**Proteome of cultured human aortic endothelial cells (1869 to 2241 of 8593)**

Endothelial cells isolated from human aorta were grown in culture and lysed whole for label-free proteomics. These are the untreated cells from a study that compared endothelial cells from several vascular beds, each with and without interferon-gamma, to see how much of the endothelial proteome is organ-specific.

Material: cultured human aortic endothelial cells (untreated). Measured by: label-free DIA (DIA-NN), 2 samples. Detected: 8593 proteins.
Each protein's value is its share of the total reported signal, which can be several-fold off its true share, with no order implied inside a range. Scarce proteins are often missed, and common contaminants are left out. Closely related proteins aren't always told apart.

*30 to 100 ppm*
AAK1 (AP2-associated protein kinase 1) [Q2M2I8]; ABCC1 (Multidrug resistance-associated protein 1) [P33527]; ABCD3 (ATP-binding cassette sub-family D member 3) [P28288]; ABHD14B (Putative protein-lysine deacylase ABHD14B) [Q96IU4]; ABI1 (Abl interactor 1) [Q8IZP0]; ABI3 (ABI gene family member 3) [Q9P2A4]; ACP2 (Lysosomal acid phosphatase) [P11117]; ACYP1 (Acylphosphatase-1) [P07311]; ADAM10 (Disintegrin and metalloproteinase domain-containing protein 10) [O14672]; ADD1 (Alpha-adducin) [P35611].
ADGRL4 (Adhesion G protein-coupled receptor L4) [Q9HBW9]; ADI1 (Acireductone dioxygenase) [Q9BV57]; ADPRS (ADP-ribosylhydrolase ARH3) [Q9NX46]; AFDN (Afadin) [P55196]; AIFM1 (Apoptosis-inducing factor 1, mitochondrial) [O95831]; AKR1C2/AKR1C1 (Aldo-keto reductase family 1 member C2) [P52895]; AKT1S1 (Proline-rich AKT1 substrate 1) [Q96B36]; ALDH4A1 (Delta-1-pyrroline-5-carboxylate dehydrogenase, mitochondrial) [P30038]; ANKFY1 (Rabankyrin-5) [Q9P2R3]; ANO10 (Anoctamin-10) [Q9NW15].
AP1G1 (AP-1 complex subunit gamma-1) [O43747]; AP1S1 (AP-1 complex subunit sigma-1A) [P61966]; AP3D1 (AP-3 complex subunit delta-1) [O14617]; ARL2 (ADP-ribosylation factor-like protein 2) [P36404]; ARL6IP1 (ADP-ribosylation factor-like protein 6-interacting protein 1) [Q15041]; ARL6IP6 (ADP-ribosylation factor-like protein 6-interacting protein 6) [Q8N6S5]; ARL8A (ADP-ribosylation factor-like protein 8A) [Q96BM9]; ATAD3A (ATPase family AAA domain-containing protein 3A) [Q9NVI7]; ATP6AP1 (V-type proton ATPase subunit S1) [Q15904]; ATP6AP2 (Renin receptor) [O75787].
ATP6V1C1 (V-type proton ATPase subunit C 1) [P21283]; BAG3 (BAG family molecular chaperone regulator 3) [O95817]; BCAR1 (Breast cancer anti-estrogen resistance protein 1) [P56945]; BICD2 (Protein bicaudal D homolog 2) [Q8TD16]; BLVRB (Flavin reductase (NADPH)) [P30043]; BMX (Cytoplasmic tyrosine-protein kinase BMX) [P51813]; BPNT1 (3'(2'),5'-bisphosphate nucleotidase 1) [O95861]; BRIX1 (Ribosome biogenesis protein BRX1 homolog) [Q8TDN6]; C11orf68 (UPF0696 protein C11orf68) [Q9H3H3]; C11orf98 (Uncharacterized protein C11orf98) [E9PRG8].
C12orf57 (Protein C10) [Q99622]; CAB39L/CAB39 (Calcium-binding protein 39-like) [Q9H9S4]; CAT (Catalase) [P04040]; CBFB (Core-binding factor subunit beta) [Q13951]; CBR3 (Carbonyl reductase [NADPH] 3) [O75828]; CCDC124 (Coiled-coil domain-containing protein 124) [Q96CT7]; CCDC22 (Coiled-coil domain-containing protein 22) [O60826]; CCDC50 (Coiled-coil domain-containing protein 50) [Q8IVM0]; CCNK (Cyclin-K) [O75909]; CD109 (CD109 antigen) [Q6YHK3].
CD276 (CD276 antigen) [Q5ZPR3]; CD47 (Leukocyte surface antigen CD47) [Q08722]; CD99 (CD99 antigen) [P14209]; CEP170 (Centrosomal protein of 170 kDa) [Q5SW79]; CGNL1 (Cingulin-like protein 1) [Q0VF96]; CHMP1A (Charged multivesicular body protein 1a) [Q9HD42]; CHMP1B (Charged multivesicular body protein 1b) [Q7LBR1]; CHORDC1 (Cysteine and histidine-rich domain-containing protein 1) [Q9UHD1]; CIAO2B (Cytosolic iron-sulfur assembly component 2B) [Q9Y3D0]; CIAPIN1 (Anamorsin) [Q6FI81].
CISD2 (CDGSH iron-sulfur domain-containing protein 2) [Q8N5K1]; CKAP5 (Cytoskeleton-associated protein 5) [Q14008]; CLU (Clusterin) [P10909]; CMAS (N-acylneuraminate cytidylyltransferase) [Q8NFW8]; CNBP (CCHC-type zinc finger nucleic acid binding protein) [P62633]; CNOT1 (CCR4-NOT transcription complex subunit 1) [A5YKK6]; CNRIP1 (CB1 cannabinoid receptor-interacting protein 1) [Q96F85]; CNTNAP3B/CNTNAP3 (Contactin-associated protein-like 3B) [Q96NU0]; COLEC12 (Collectin-12) [Q5KU26]; COPS3 (COP9 signalosome complex subunit 3) [Q9UNS2].
COPS5 (COP9 signalosome complex subunit 5) [Q92905]; COPS7A (COP9 signalosome complex subunit 7a) [Q9UBW8]; CORO7 (Coronin-7) [P57737]; COX6A1 (Cytochrome c oxidase subunit 6A1, mitochondrial) [P12074]; CPSF7 (Cleavage and polyadenylation specificity factor subunit 7) [Q8N684]; CUL1 (Cullin-1) [Q13616]; CUL2 (Cullin-2) [Q13617]; CUL3 (Cullin-3) [Q13618]; CYB5A (Cytochrome b5) [P00167]; CYB5R1 (NADH-cytochrome b5 reductase 1) [Q9UHQ9].
CYRIA (CYFIP-related Rac1 interactor A) [Q9H0Q0]; CYRIB (CYFIP-related Rac1 interactor B) [Q9NUQ9]; DAP3 (Small ribosomal subunit protein mS29) [P51398]; DAZAP1 (DAZ-associated protein 1) [Q96EP5]; DCP1B (mRNA-decapping enzyme 1B) [Q8IZD4]; DCPS (m7GpppX diphosphatase) [Q96C86]; DCTN6 (Dynactin subunit 6) [O00399]; DCTPP1 (dCTP pyrophosphatase 1) [Q9H773]; DDB2 (DNA damage-binding protein 2) [Q92466]; DDX27 (Probable ATP-dependent RNA helicase DDX27) [Q96GQ7].
DDX3Y (ATP-dependent RNA helicase DDX3Y) [O15523]; DFFA (DNA fragmentation factor subunit alpha) [O00273]; DHX30 (ATP-dependent RNA helicase DHX30) [Q7L2E3]; DIABLO (Diablo IAP-binding mitochondrial protein) [Q9NR28]; DIAPH1 (Protein diaphanous homolog 1) [O60610]; DNAJB1 (DnaJ homolog subfamily B member 1) [P25685]; DNAJC13 (DnaJ homolog subfamily C member 13) [O75165]; DNAJC9 (DnaJ homolog subfamily C member 9) [Q8WXX5]; DOCK3/DOCK4 (Dedicator of cytokinesis protein 3) [Q8IZD9]; EDC4 (Enhancer of mRNA-decapping protein 4) [Q6P2E9].
EIF2B5 (Translation initiation factor eIF2B subunit epsilon) [Q13144]; EMC7 (Endoplasmic reticulum membrane protein complex subunit 7) [Q9NPA0]; EMILIN1 (EMILIN-1) [Q9Y6C2]; ENDOD1 (Endonuclease domain-containing 1 protein) [O94919]; ENO2 (Gamma-enolase) [P09104]; EPS15L1 (Epidermal growth factor receptor substrate 15-like 1) [Q9UBC2]; ERG (Transcriptional regulator ERG) [P11308]; ESYT2 (Extended synaptotagmin-2) [A0FGR8]; EXOC2 (Exocyst complex component 2) [Q96KP1]; EXOC3 (Exocyst complex component 3) [O60645].
EXOC7 (Exocyst complex component 7) [Q9UPT5]; FAF2 (FAS-associated factor 2) [Q96CS3]; FAHD2A (Oxaloacetate tautomerase FAHD2A, mitochondrial) [Q96GK7]; FAHD2B/FAHD2A (Oxaloacetate tautomerase FAHD2B, mitochondrial) [Q6P2I3]; FAM136A (Protein FAM136A) [Q96C01]; FAM3C (Protein FAM3C) [Q92520]; FAM98A (Protein FAM98A) [Q8NCA5]; FAM98B (Protein FAM98B) [Q52LJ0]; FHL1 (Four and a half LIM domains protein 1) [Q13642]; FHL3 (Four and a half LIM domains protein 3) [Q13643].
FHOD1 (FH1/FH2 domain-containing protein 1) [Q9Y613]; FKBP8 (Peptidyl-prolyl cis-trans isomerase FKBP8) [Q14318]; FNTA (Protein farnesyltransferase/geranylgeranyltransferase type-1 subunit alpha) [P49354]; FTH1 (Ferritin heavy chain) [P02794]; GALNS (N-acetylgalactosamine-6-sulfatase) [P34059]; GALNT1 (Polypeptide N-acetylgalactosaminyltransferase 1) [Q10472]; GAMT (Guanidinoacetate N-methyltransferase) [Q14353]; GAPVD1 (GTPase-activating protein and VPS9 domain-containing protein 1) [Q14C86]; GATD1 (Glutamine amidotransferase-like class 1 domain-containing protein 1) [Q8NB37]; GCAT (2-amino-3-ketobutyrate coenzyme A ligase, mitochondrial) [O75600].
GCDH (Glutaryl-CoA dehydrogenase, mitochondrial) [Q92947]; GCLM (Glutamate--cysteine ligase regulatory subunit) [P48507]; GIGYF2 (GRB10-interacting GYF protein 2) [Q6Y7W6]; GLCE (D-glucuronyl C5-epimerase) [O94923]; GLRX5 (Glutaredoxin-related protein 5, mitochondrial) [Q86SX6]; GMPPB (Mannose-1-phosphate guanylyltransferase catalytic subunit beta) [Q9Y5P6]; GMPR2 (GMP reductase 2) [Q9P2T1]; GNL3 (Guanine nucleotide-binding protein-like 3) [Q9BVP2]; GOLT1B (Vesicle transport protein GOT1B) [Q9Y3E0]; GPD2 (Glycerol-3-phosphate dehydrogenase, mitochondrial) [P43304].
GRIPAP1 (GRIP1-associated protein 1) [Q4V328]; GUSB (Beta-glucuronidase) [P08236]; H6PD (GDH/6PGL endoplasmic bifunctional protein) [O95479]; HCFC2 (Host cell factor 2) [Q9Y5Z7]; HDAC1 (Histone deacetylase 1) [Q13547]; HECTD1 (E3 ubiquitin-protein ligase HECTD1) [Q9ULT8]; HIBADH (3-hydroxyisobutyrate dehydrogenase, mitochondrial) [P31937]; HLA-C (HLA class I histocompatibility antigen, C alpha chain) [P10321]; HRAS (GTPase HRas) [P01112]; ICMT (Protein-S-isoprenylcysteine O-methyltransferase) [O60725].
IGBP1 (Immunoglobulin-binding protein 1) [P78318]; IGF2BP1 (Insulin-like growth factor 2 mRNA-binding protein 1) [Q9NZI8]; IGFBP4 (Insulin-like growth factor-binding protein 4) [P22692]; IK (Protein Red) [Q13123]; IMPA1 (Inositol monophosphatase 1) [P29218]; IMPDH1 (Inosine-5'-monophosphate dehydrogenase 1) [P20839]; INPP5D (Phosphatidylinositol 3,4,5-trisphosphate 5-phosphatase 1) [Q92835]; IRF2BP2 (Interferon regulatory factor 2-binding protein 2) [Q7Z5L9]; ITGA3 (Integrin alpha-3) [P26006]; KDSR (3-ketodihydrosphingosine reductase) [Q06136].
KIF18B (Kinesin-like protein KIF18B) [Q86Y91]; KIF1B (Kinesin-like protein KIF1B) [O60333]; KPNA1 (Importin subunit alpha-5) [P52294]; KRT19 (Keratin, type I cytoskeletal 19) [P08727]; LEMD2 (LEM domain-containing protein 2) [Q8NC56]; LGALS9 (Galectin-9) [O00182]; LIMS3/LIMS4 (LIM and senescent cell antigen-like-containing domain protein 3) [P0CW19]; LNPEP (Leucyl-cystinyl aminopeptidase) [Q9UIQ6]; LRPAP1 (Alpha-2-macroglobulin receptor-associated protein) [P30533]; LRRC17 (Leucine-rich repeat-containing protein 17) [Q8N6Y2].
LRRC57 (Leucine-rich repeat-containing protein 57) [Q8N9N7]; LSM1 (U6 snRNA-associated Sm-like protein LSm1) [O15116]; LSM14A (Protein LSM14 homolog A) [Q8ND56]; LUZP1 (Leucine zipper protein 1) [Q86V48]; MAVS (Mitochondrial antiviral-signaling protein) [Q7Z434]; MBNL1 (Muscleblind-like protein 1) [Q9NR56]; MCFD2 (Multiple coagulation factor deficiency protein 2) [Q8NI22]; MCM2 (DNA replication licensing factor MCM2) [P49736]; MCM6 (DNA replication licensing factor MCM6) [Q14566]; METAP1 (Methionine aminopeptidase 1) [P53582].
MFSD10 (Major facilitator superfamily domain-containing protein 10) [Q14728]; MGAT2 (Alpha-1,6-mannosyl-glycoprotein 2-beta-N-acetylglucosaminyltransferase) [Q10469]; MIA3 (Transport and Golgi organization protein 1 homolog) [Q5JRA6]; MIEN1 (Migration and invasion enhancer 1) [Q9BRT3]; MIX23 (Protein MIX23) [Q4VC31]; MLEC (Malectin) [Q14165]; MMP2 (72 kDa type IV collagenase) [P08253]; MRPL19 (Large ribosomal subunit protein bL19m) [P49406]; MRPL21 (Large ribosomal subunit protein bL21m) [Q7Z2W9]; MRPL38 (Large ribosomal subunit protein mL38) [Q96DV4].
MRPL39 (Large ribosomal subunit protein mL39) [Q9NYK5]; MRPL41 (Large ribosomal subunit protein mL41) [Q8IXM3]; MRPL43 (Large ribosomal subunit protein mL43) [Q8N983]; MRPL46 (Large ribosomal subunit protein mL46) [Q9H2W6]; MRPL50 (Large ribosomal subunit protein mL50) [Q8N5N7]; MRPS10 (Small ribosomal subunit protein uS10m) [P82664]; MRPS16 (Small ribosomal subunit protein bS16m) [Q9Y3D3]; MRTO4 (mRNA turnover protein 4 homolog) [Q9UKD2]; MT-ATP8 (ATP synthase F(0) complex subunit 8) [P03928]; MTR (Methionine synthase) [Q99707].
MTX1 (Metaxin-1) [Q13505]; MYCBP (c-Myc-binding protein) [Q99417]; MYO5A (Unconventional myosin-Va) [Q9Y4I1]; MYO6 (Unconventional myosin-VI) [Q9UM54]; NAGLU (Alpha-N-acetylglucosaminidase) [P54802]; NAPG (Gamma-soluble NSF attachment protein) [Q99747]; NCOA5 (Nuclear receptor coactivator 5) [Q9HCD5]; NDUFA12 (NADH dehydrogenase [ubiquinone] 1 alpha subcomplex subunit 12) [Q9UI09]; NDUFA7 (NADH dehydrogenase [ubiquinone] 1 alpha subcomplex subunit 7) [O95182]; NDUFB1 (NADH dehydrogenase [ubiquinone] 1 beta subcomplex subunit 1) [O75438].
NDUFB4 (NADH dehydrogenase [ubiquinone] 1 beta subcomplex subunit 4) [O95168]; NDUFB6 (NADH dehydrogenase [ubiquinone] 1 beta subcomplex subunit 6) [O95139]; NDUFS2 (NADH dehydrogenase [ubiquinone] iron-sulfur protein 2, mitochondrial) [O75306]; NDUFS5 (NADH dehydrogenase [ubiquinone] iron-sulfur protein 5) [O43920]; NECTIN2 (Nectin-2) [Q92692]; NFIB (Nuclear factor 1 B-type) [O00712]; NFU1 (NFU1 iron-sulfur cluster scaffold homolog, mitochondrial) [Q9UMS0]; NID1 (Nidogen-1) [P14543]; NLN (Neurolysin, mitochondrial) [Q9BYT8]; NOB1 (RNA-binding protein NOB1) [Q9ULX3].
NOC2L (Nucleolar complex protein 2 homolog) [Q9Y3T9]; NOL10 (Nucleolar protein 10) [Q9BSC4]; NRDC (Nardilysin) [O43847]; NT5DC2 (5'-nucleotidase domain-containing protein 2) [Q9H857]; NUMA1 (Nuclear mitotic apparatus protein 1) [Q14980]; NUMB (Protein numb homolog) [P49757]; NUP155 (Nuclear pore complex protein Nup155) [O75694]; NUP43 (Nucleoporin Nup43) [Q8NFH3]; NUP54 (Nucleoporin p54) [Q7Z3B4]; OCIAD2 (OCIA domain-containing protein 2) [Q56VL3].
OGDH (2-oxoglutarate dehydrogenase complex component E1) [Q02218]; OGT (UDP-N-acetylglucosamine--peptide N-acetylglucosaminyltransferase 110 kDa subunit) [O15294]; OSBP (Oxysterol-binding protein 1) [P22059]; OSGEP (tRNA N6-adenosine threonylcarbamoyltransferase) [Q9NPF4]; OXCT1 (Succinyl-CoA:3-ketoacid coenzyme A transferase 1, mitochondrial) [P55809]; P3H3 (Prolyl 3-hydroxylase 3) [Q8IVL6]; PAK4 (Serine/threonine-protein kinase PAK 4) [O96013]; PARP4 (Protein mono-ADP-ribosyltransferase PARP4) [Q9UKK3]; PAXBP1 (PAX3- and PAX7-binding protein 1) [Q9Y5B6]; PCDH1 (Protocadherin-1) [Q08174].
PDCD11 (Protein RRP5 homolog) [Q14690]; PDXDC1 (Pyridoxal-dependent decarboxylase domain-containing protein 1) [Q6P996]; PGM1 (Phosphoglucomutase-1) [P36871]; PHF5A (PHD finger-like domain-containing protein 5A) [Q7RTV0]; PIK3C2A (Phosphatidylinositol 4-phosphate 3-kinase C2 domain-containing subunit alpha) [O00443]; PIK3C3 (Phosphatidylinositol 3-kinase catalytic subunit type 3) [Q8NEB9]; PIP4K2C (Phosphatidylinositol 5-phosphate 4-kinase type-2 gamma) [Q8TBX8]; PLD3 (5'-3' exonuclease PLD3) [Q8IV08]; PMVK (Phosphomevalonate kinase) [Q15126]; PNPT1 (Polyribonucleotide nucleotidyltransferase 1, mitochondrial) [Q8TCS8].
POLR2D (DNA-directed RNA polymerase II subunit RPB4) [O15514]; POTEI/POTEJ/POTEKP (POTE ankyrin domain family member I) [P0CG38]; PPID (Peptidyl-prolyl cis-trans isomerase D) [Q08752]; PPIF (Peptidyl-prolyl cis-trans isomerase F, mitochondrial) [P30405]; PPP2R5D (Serine/threonine-protein phosphatase 2A 56 kDa regulatory subunit delta isoform) [Q14738]; PPP4C (Serine/threonine-protein phosphatase 4 catalytic subunit) [P60510]; PPP5C (Serine/threonine-protein phosphatase 5) [P53041]; PPWD1 (Peptidylprolyl isomerase domain and WD repeat-containing protein 1) [Q96BP3]; PRKAR2B (cAMP-dependent protein kinase type II-beta regulatory subunit) [P31323]; PRPF3 (U4/U6 small nuclear ribonucleoprotein Prp3) [O43395].
PRPF31 (U4/U6 small nuclear ribonucleoprotein Prp31) [Q8WWY3]; PSIP1 (PC4 and SFRS1-interacting protein) [O75475]; PSMB8 (Proteasome subunit beta type-8) [P28062]; PSMF1 (Proteasome inhibitor PI31 subunit) [Q92530]; PSMG1 (Proteasome assembly chaperone 1) [O95456]; PSPH (Phosphoserine phosphatase) [P78330]; PTPN12 (Tyrosine-protein phosphatase non-receptor type 12) [Q05209]; PTPN14 (Tyrosine-protein phosphatase non-receptor type 14) [Q15678]; PTRH2 (Peptidyl-tRNA hydrolase 2, mitochondrial) [Q9Y3E5]; PYCR1 (Pyrroline-5-carboxylate reductase 1, mitochondrial) [P32322].
PYGL (Glycogen phosphorylase, liver form) [P06737]; QSOX2 (Sulfhydryl oxidase 2) [Q6ZRP7]; RAB33B (Ras-related protein Rab-33B) [Q9H082]; RAB3D (Ras-related protein Rab-3D) [O95716]; RAB8B (Ras-related protein Rab-8B) [Q92930]; RABGAP1 (Rab GTPase-activating protein 1) [Q9Y3P9]; RABGGTB (Geranylgeranyl transferase type-2 subunit beta) [P53611]; RANBP6 (Ran-binding protein 6) [O60518]; RBBP9 (Serine hydrolase RBBP9) [O75884]; RBP1 (Retinol-binding protein 1) [P09455].
RCN2 (Reticulocalbin-2) [Q14257]; RHEB (GTP-binding protein Rheb) [Q15382]; RHOT2 (Mitochondrial Rho GTPase 2) [Q8IXI1]; RIC8A (Chaperone Ric-8A) [Q9NPQ8]; RPA3 (Replication protein A 14 kDa subunit) [P35244]; RPP30 (Ribonuclease P protein subunit p30) [P78346]; RPS4Y2 (Small ribosomal subunit protein eS4, Y isoform 2) [Q8TD47]; RRP9 (U3 small nucleolar RNA-interacting protein 2) [O43818]; RRS1 (Ribosome biogenesis regulatory protein homolog) [Q15050]; RTCA (RNA 3'-terminal phosphate cyclase) [O00442].
RUFY1 (RUN and FYVE domain-containing protein 1) [Q96T51]; SAR1B (Small COPII coat GTPase SAR1B) [Q9Y6B6]; SART3 (Spliceosome associated factor 3, U4/U6 recycling protein) [Q15020]; SCAMP1 (Secretory carrier-associated membrane protein 1) [O15126]; SCAMP3 (Secretory carrier-associated membrane protein 3) [O14828]; SCAMP4 (Secretory carrier-associated membrane protein 4) [Q969E2]; SCPEP1 (Retinoid-inducible serine carboxypeptidase) [Q9HB40]; SDF4 (45 kDa calcium-binding protein) [Q9BRK5]; SEC24A (Protein transport protein Sec24A) [O95486]; SEC62 (Translocation protein SEC62) [Q99442].
SEC63 (Translocation protein SEC63 homolog) [Q9UGP8]; SEPHS1 (Selenide, water dikinase 1) [P49903]; SEPTIN10 (Septin-10) [Q9P0V9]; SKIC2 (Superkiller complex protein 2) [Q15477]; SLC16A1 (Monocarboxylate transporter 1) [P53985]; SLC25A22 (Mitochondrial glutamate carrier 1) [Q9H936]; SLC29A1 (Equilibrative nucleoside transporter 1) [Q99808]; SLC30A7 (Zinc transporter 7) [Q8NEW0]; SLC44A2 (Choline transporter-like protein 2) [Q8IWA5]; SMPD1 (Sphingomyelin phosphodiesterase) [P17405].
SNRK (SNF-related serine/threonine-protein kinase) [Q9NRH2]; SNRNP40 (U5 small nuclear ribonucleoprotein 40 kDa protein) [Q96DI7]; SNRPF (Small nuclear ribonucleoprotein F) [P62306]; SPPL2A (Signal peptide peptidase-like 2A) [Q8TCT8]; SPR (Sepiapterin reductase) [P35270]; SPTLC2 (Serine palmitoyltransferase 2) [O15270]; SRP68 (Signal recognition particle subunit SRP68) [Q9UHB9]; SRPRB (Signal recognition particle receptor subunit beta) [Q9Y5M8]; SRSF5 (Serine/arginine-rich splicing factor 5) [Q13243]; STAG1 (Cohesin subunit SA-1) [Q8WVM7].
STING1 (Stimulator of interferon genes protein) [Q86WV6]; STXBP3 (Syntaxin-binding protein 3) [O00186]; SYMPK (Symplekin) [Q92797]; SYNPO (Synaptopodin) [Q8N3V7]; TAF15 (TATA-binding protein-associated factor 2N) [Q92804]; TBCD (Tubulin-specific chaperone D) [Q9BTW9]; TCEA1 (Transcription elongation factor A protein 1) [P23193]; TCF25 (Ribosome quality control complex subunit TCF25) [Q9BQ70]; TCIRG1 (V-type proton ATPase 116 kDa subunit a 3) [Q13488]; TECR (Very-long-chain enoyl-CoA reductase) [Q9NZ01].
TFPI (Tissue factor pathway inhibitor) [P10646]; TGOLN2 (Trans-Golgi network integral membrane protein 2) [O43493]; THEM6 (Protein THEM6) [Q8WUY1]; THOP1 (Thimet oligopeptidase) [P52888]; TIA1 (Cytotoxic granule associated RNA binding protein TIA1) [P31483]; TIMM8A (Mitochondrial import inner membrane translocase subunit Tim8 A) [O60220]; TMED1 (Transmembrane emp24 domain-containing protein 1) [Q13445]; TMED7 (Transmembrane emp24 domain-containing protein 7) [Q9Y3B3]; TMEM167A (Protein kish-A) [Q8TBQ9]; TMEM205 (Transmembrane protein 205) [Q6UW68].
TNPO3 (Transportin-3) [Q9Y5L0]; TOMM5 (Mitochondrial import receptor subunit TOM5 homolog) [Q8N4H5]; TRIM22 (E3 ubiquitin-protein ligase TRIM22) [Q8IYM9]; TRIOBP (TRIO and F-actin-binding protein) [Q9H2D6]; TRIP6 (Thyroid receptor-interacting protein 6) [Q15654]; TSFM (Elongation factor Ts, mitochondrial) [P43897]; TSPO (Translocator protein) [P30536]; TXNDC9 (Thioredoxin domain-containing protein 9) [O14530]; UBE2H (Ubiquitin-conjugating enzyme E2 H) [P62256]; UBE2R2 (Ubiquitin-conjugating enzyme E2 R2) [Q712K3].
UBFD1 (Ubiquitin domain-containing protein UBFD1) [O14562]; UBR4 (E3 ubiquitin-protein ligase UBR4) [Q5T4S7]; UBTF (Nucleolar transcription factor 1) [P17480]; UFL1 (E3 UFM1-protein ligase 1) [O94874]; UMPS (Uridine 5'-monophosphate synthase) [P11172]; UQCRB (Cytochrome b-c1 complex subunit 7) [P14927]; UQCRH (Cytochrome b-c1 complex subunit 6, mitochondrial) [P07919]; USP39 (Ubiquitin carboxyl-terminal hydrolase 39) [Q53GS9]; USP9X (Ubiquitin carboxyl-terminal hydrolase 9X) [Q93008]; USP9Y/USP9X (Ubiquitin carboxyl-terminal hydrolase 9Y) [O00507].
UTRN (Utrophin) [P46939]; VAV2 (Guanine nucleotide exchange factor VAV2) [P52735]; VPS25 (Vacuolar protein-sorting-associated protein 25) [Q9BRG1]; XPOT (Exportin-T) [O43592]; XRCC1 (DNA repair protein XRCC1) [P18887]; XXYLT1 (Xyloside xylosyltransferase 1) [Q8NBI6]; ZC3H15 (Zinc finger CCCH domain-containing protein 15) [Q8WU90]; ZC3HAV1 (Zinc finger CCCH-type antiviral protein 1) [Q7Z2W4]; ZDHHC13 (Palmitoyltransferase ZDHHC13) [Q8IUH4]; ZFPL1 (Zinc finger protein-like 1) [O95159].
ZFR (Zinc finger RNA-binding protein) [Q96KR1]; ZNF326 (DBIRD complex subunit ZNF326) [Q5BKZ1]; ZNRD2 (Protein ZNRD2) [O60232].